## Uncharacterized protein (NT5C1A) in Bos taurus

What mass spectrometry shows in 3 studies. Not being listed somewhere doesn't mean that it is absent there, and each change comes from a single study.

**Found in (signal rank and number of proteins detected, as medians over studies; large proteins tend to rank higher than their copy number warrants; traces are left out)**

skeletal muscle | rank 600 of 940 (1 study)
testis | rank 2300 of 4400 (1 study)

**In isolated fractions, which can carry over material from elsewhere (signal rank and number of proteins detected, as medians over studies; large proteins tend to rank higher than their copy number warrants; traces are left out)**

heart, mitochondria | rank 850 of 3500 (1 study)